## Mus musculus Emilin2, EMILIN-2

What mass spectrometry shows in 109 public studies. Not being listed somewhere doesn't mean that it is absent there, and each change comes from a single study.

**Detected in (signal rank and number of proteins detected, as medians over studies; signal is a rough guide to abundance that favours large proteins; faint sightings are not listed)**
* mast cells; no. 410 of 6600 (1 study)
* peritoneal exudate cells; no. 410 of 4700 (1 study)
* tenocytes; no. 750 of 6200 (1 study)
* peritoneal macrophages; no. 820 of 6800 (1 study)
* E0771 cells; no. 780 of 6000 (1 study)
* peritoneal mast cells; no. 740 of 4700 (1 study)
* lung neutrophils; no. 760 of 3800 (1 study)
* blood basophils; no. 980 of 3700 (1 study)
* cecal submucosal edema; no. 750 of 2100 (1 study)
* lung fibroblasts; no. 1400 of 7100 (1 study)
* back skin; no. 1200 of 3600 (1 study)
* tendon; no. 1200 of 3600 (1 study)
* orthotopic ovarian tumor; no. 620 of 930 (1 study)
* synovial fluid; no. 920 of 2000 (1 study)
* skin fibroblasts; no. 1700 of 5400 (1 study)
* Ba/F3 cells; no. 1700 of 4900 (3 studies, 1000 to 2300)
* bone marrow monocytes; no. 1500 of 4100 (1 study)
* cerebrospinal fluid; no. 1000 of 1900 (1 study)
* TtT/GF cells; no. 1100 of 2000 (1 study)
* cardiomyocytes; no. 2000 of 5500 (1 study)
* IMG microglial cells; no. 2300 of 7300 (1 study)
* sciatic nerve; no. 2300 of 7000 (3 studies, 1700 to 4500)
* ML-1 cells; no. 2500 of 7000 (1 study)
* subcutaneous adipose tissue; no. 2300 of 6200 (2 studies, 2000 to 2600)
* subcutaneous white adipose tissue; no. 2300 of 6100 (3 studies, 2100 to 4000)
* heart; no. 2100 of 4800 (11 studies, middle half 1600 to 2900)
* heart left ventricle; no. 2200 of 5100 (1 study)
* bone marrow neutrophils; no. 2000 of 4100 (2 studies, 1900 to 2000)
* thoracic aorta; no. 2800 of 7900 (1 study)
* blood myeloid cells; no. 2500 of 6000 (1 study)
* visceral adipose tissue; no. 2600 of 6400 (2 studies, 1900 to 3200)
* paw skin; no. 2800 of 6900 (2 studies, 2100 to 3500)
* NIH-3T3 cells; no. 2200 of 3800 (2 studies, 1300 to 3000)
* bone marrow inflammatory monocytes; no. 2900 of 6700 (1 study)
* immortalized bone marrow-derived macrophages; no. 2500 of 4800 (2 studies, 2500 to 2600)
* mammary xenograft tumor (Homo sapiens with Mus musculus); no. 3400 of 8100 (1 study)
* muscle-tendon junction; no. 2200 of 3400 (1 study)
* right ventricle; no. 2600 of 4800 (2 studies, 2600 to 2700)
* cytotoxic T cells; no. 3200 of 6700 (4 studies, 2800 to 3400)
* BMA3.1A7 cells; no. 3000 of 5500 (1 study)
* gonadal adipose tissue; no. 3200 of 6400 (1 study)
* immortalized macrophages; no. 2900 of 4900 (1 study)
* femur; no. 3400 of 6200 (1 study)
* bone marrow-derived macrophages; no. 3800 of 7800 (3 studies, 3800 to 4500)
* J774A.1 cells; no. 3400 of 5900 (1 study)
* forearm bone; no. 3500 of 6400 (1 study)
* left ventricle; no. 3000 of 4700 (2 studies)
* CD8+ T cells; no. 3900 of 7700 (1 study)
* right atrium; no. 3300 of 5500 (2 studies, 2900 to 3700)
* T cells; no. 3800 of 7400 (1 study)
* pelvis; no. 3600 of 6100 (1 study)
* brown adipose tissue; no. 3800 of 6600 (2 studies, 3000 to 4600)
* cardiac outflow tract; no. 3800 of 6200 (1 study)
* adipose tissue; no. 3900 of 6500 (1 study)
* epididymal white adipose tissue; no. 3900 of 6200 (3 studies, 2500 to 4400)
* BV-2 cells; no. 4200 of 7100 (2 studies, 3800 to 4600)
* embryonic fibroblasts; no. 4300 of 6400 (3 studies, 4100 to 4900)
* diaphragm; no. 4300 of 6100 (1 study)
* ovary; no. 5000 of 7900 (1 study)
* anterior presomitic mesoderm; no. 4900 of 7500 (1 study)
* somites; no. 4900 of 7500 (1 study)
* stomach; no. 4800 of 7100 (1 study)
* posterior presomitic mesoderm; no. 4900 of 7400 (1 study)
* brain; no. 5700 of 9700 (2 studies, 5200 to 6100)
* fibroblasts; no. 5200 of 7900 (1 study)
* blood progenitor cells; no. 5600 of 8300 (1 study)
* striatum; no. 5800 of 8800 (1 study)
* spinal cord macrophages; no. 5600 of 8400 (1 study)
* thalamus; no. 6000 of 8800 (1 study)

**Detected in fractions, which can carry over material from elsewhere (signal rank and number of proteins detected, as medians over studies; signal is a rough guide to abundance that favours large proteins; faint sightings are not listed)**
* RAW264.7 cells, phagosomes; no. 120 of 2800 (1 study)
* MC3T3-E1 cells, matrix vesicles; no. 150 of 1600 (1 study)
* dermal fibroblasts, extracellular matrix; no. 60 of 250 (1 study)
* RAW264.7 cells, culture medium; no. 110 of 680 (1 study)
* pancreatic ductal adenocarcinoma cells, integrin adhesion complexes; no. 89 of 420 (1 study)
* pancreas, extracellular matrix-enriched fraction; no. 200 of 1200 (1 study)
* MC3T3-E1 osteoblasts, extracellular vesicles; no. 170 of 650 (1 study)
* heart, decellularized extracellular matrix; no. 540 of 2600 (1 study)
* liver, extracellular matrix; no. 590 of 2800 (1 study)
* 9091 pancreatic cancer cells, culture medium; no. 730 of 2700 (1 study)
* E0771 LM2 cells, plasma membrane; no. 880 of 3300 (1 study)
* bone marrow, membranes; no. 1800 of 8900 (1 study)

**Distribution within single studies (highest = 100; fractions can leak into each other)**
* tendon 100, muscle-tendon junction 21, skeletal muscle 16
* subcutaneous white adipose tissue 100, gonadal adipose tissue 61, skeletal muscle 58, heart 49, down to kidney 7
* paw skin 100, sciatic nerve 100, dorsal spinal cord 17, dorsal root ganglion 8

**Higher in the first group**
* C2C12 mouse myotubes | T-cadherin siRNA vs control siRNA | 1.5× (n=4)
* decellularized extracellular matrix of colon from mice | DSS colitis day 10 vs healthy | 2.7× (n=5)
* mouse embryonic fibroblasts and early iPSC colonies during reprogramming with Yamanaka factors | CYLD-deficient vs wild-type, day 4 of reprogramming | quantified only in KO day 4 (n=3)
* conditioned Opti-MEM medium (secretome) of doxycycline-induced Cas9 mouse embryonic fibroblasts | Dmxl1 and Dmxl2 double knockout vs control sgRNA | quantified only in Dmxl1/2 DKO (n=5)
* heart tissue of mice | heterozygous Chchd10 mutant knock-in vs wild type | 1.8× (n=4)
* matrix vesicles isolated from extracellular matrix of MC3T3-E1 mouse osteoblast cultures | day 21 vs day 7 of osteogenic differentiation | 1.4× (n=3)
* mouse NIH-3T3 fibroblasts | valinomycin vs vehicle | 3.2× (n=3)
* sciatic nerve of C57BL/6J mice | 14-week-old vs 4-week-old females | 1.5× (n=3)
* spleen of C57BL/6J mice | 8 weeks vs 4 weeks of age | 2× (n=10)
* superior mesenteric artery of 14-week-old mice | smooth muscle-specific LRP1 knockout vs wild type | 1.6× (n=4)
* 24 h urine collections from adult LRP2(fl/fl);apoE-Cre mice | proximal tubule megalin deletion vs Cre-negative control, before cardiac arrest and CPR | 5.2× (n=2)

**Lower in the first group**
* mouse Ba/F3 cells expressing FLT3-ITD with the insertion in the juxtamembrane domain | quizartinib (24 h) vs untreated | 2.7× (n=4)
* mouse Ba/F3 cells expressing FLT3-ITD with the insertion in the tyrosine kinase domain | quizartinib (24 h) vs untreated | 2.5× (n=4)
* membrane fraction of bone marrow cells from INR leukemic mice co-cultured with bone marrow endothelial cells | Compound 27 Elovl1 inhibitor (7 days) vs vehicle | 3× (n=3)
* Ly6C-high CD11b-low monocytes (homeostatic osteoclast precursors) sorted from bone marrow of mice | chronic inflammation vs control, in CD11b-low precursors | 1.5× (n=4)
* medium conditioned for 24 h by gonadal white adipose tissue adipocytes from high-fat-diet-fed mice | medium from Atg7 knockout adipocytes vs medium from wild type adipocytes, both on high-fat diet | 1.9× (n=4)
* extracellular vesicles from J774 mouse macrophage cultures | Coxiella burnetii infection vs uninfected | 2.1×
* quiescent primary lung fibroblasts from mice, grown to confluence in culture | 32 °C vs 37 °C, both in 350 mOsm/l medium | 1.3× (n=2)
* serum-free conditioned medium of mouse RAW264.7 macrophage cells | DMXAA (4 h) vs DMSO | 1.8× (n=3)
* mouse RAW264.7 macrophage cell line | IFN-γ and LPS (24 h) vs untreated | 3.3× (n=3, technical repeats)
* serum-free culture medium (secretome) of mouse RAW264.7 macrophages | repeated LPS stimulation (LPS-tolerant) vs untreated | 12× (n=4)
* serum-free culture medium (secretome) of mouse RAW264.7 macrophages | repeated LPS stimulation (LPS-tolerant) vs single LPS stimulation | 6.8× (n=4)
* RAW264.7-Dox-Cas9 mouse macrophage cells with Cas9 induced by doxycycline | Psmb7 knockout vs ROSA control knockout, untreated | 1.9× (n=3)
* right ventricle of mice | Pkp2 conditional knockout vs control | 1.4× (n=5)
* spleen of C57BL/6J mice | 4 weeks vs 1 week of age | 2.9× (n=10)

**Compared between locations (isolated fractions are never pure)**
* Mus musculus | sorted mast cells vs total peritoneal exudate cells | 2× lower (n=6)
* soleus muscle of mice, dissected into parts | tendon vs central muscle | 5.9× higher (n=4)
* soleus muscle of mice, dissected into parts | tendon vs muscle-tendon junction | 4× higher (n=4)